## sucB, Dihydrolipoyllysine-residue succinyltransferase component of 2-oxoglutarate dehydrogenase complex, Klebsiella pneumoniae

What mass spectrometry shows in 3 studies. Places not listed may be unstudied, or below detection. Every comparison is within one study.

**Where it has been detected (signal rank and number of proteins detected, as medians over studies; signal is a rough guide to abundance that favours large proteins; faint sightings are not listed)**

* cultured cells | #200 of 1700 (3 studies, 76 to 230)

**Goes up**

* PaDBS1R1-resistant Klebsiella pneumoniae grown in LB medium vs PaDBS1R1-sensitive Klebsiella pneumoniae grown in LB medium | resistant vs sensitive strain, both grown with 5.8 µmol/L PaDBS1R1 | 1.6x (n=3)

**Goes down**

* PaDBS1R1-sensitive Klebsiella pneumoniae grown in LB medium | PaDBS1R1 (5.8 µmol/L) vs untreated, in sensitive strain | 1.6x (n=3)